Lpo – Lactoperoxidase in Mus musculus

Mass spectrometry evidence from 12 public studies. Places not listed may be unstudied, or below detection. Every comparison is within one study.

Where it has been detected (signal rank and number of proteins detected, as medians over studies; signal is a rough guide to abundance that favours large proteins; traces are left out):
- lacrimal gland | rank 8 of 1500 (1 study)
- tear fluid | rank 10 of 1300 (2 studies, 9 to 10)
- saliva | rank 54 of 2700 (1 study)
- intestinal crypts | rank 1100 of 4100 (1 study)
- large intestine | rank 2500 of 7300 (1 study)
- small intestine | rank 3300 of 6900 (1 study)
- intestinal epithelial cells | rank 3400 of 7300 (1 study)
- proximal colon | rank 3400 of 5900 (1 study)

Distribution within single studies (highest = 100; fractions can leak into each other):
- heart 100, large intestine 22, kidney 21

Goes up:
- EpCAM+ colonic epithelial cells sorted from distal colon of C57BL/6 mice | wild-type C. rodentium-attached cells (6 dpi) vs uninfected | 2.6x (n=3)
- EpCAM+ colonic epithelial cells sorted from distal colon of C57BL/6 mice | CRM12 C. rodentium-attached cells (6 dpi) vs uninfected | 2.9x (n=3)
- intestinal crypts from 100-day-old Apc+/Min mice | Stard7 intestinal epithelial knockout vs Stard7 floxed control, in Apc+/Min mice | 2.1x (n=5)
- intestinal crypts from adult Apc wild-type mice | Stard7 intestinal epithelial knockout vs Stard7 floxed control, in Apc wild-type mice | 2.3x (n=5)
- intestinal epithelial cells isolated from the colon of mice | wild-type Citrobacter rodentium infection vs uninfected | 1.8x (n=2)

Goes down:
- EpCAM+ colonic epithelial cells sorted from distal colon of C57BL/6 mice | C. rodentium-attached vs non-attached cells, wild-type infection at 6 dpi | 2.3x (n=3)
- EpCAM+ colonic epithelial cells sorted from distal colon of C57BL/6 mice | C. rodentium-attached vs non-attached cells, CRM12 infection at 6 dpi | 1.7x (n=3)
- back skin of adult mice | zileuton vs vehicle gel, both with imiquimod | 2.1x (n=6)
- back skin of adult mice | cligosiban vs vehicle gel, both with imiquimod | 2.2x (n=6)
- back skin of adult mice | anti-IL-17RA antibody vs vehicle gel, both with imiquimod | 1.7x (n=6)
- tears of adult female mice | Pax6+/- mutant vs Pax6+/+ control, basal tears | 3.7x (n=5)
- tear fluid of C57BL/6 mice | female vs male, in young mice | 1.7x (n=9)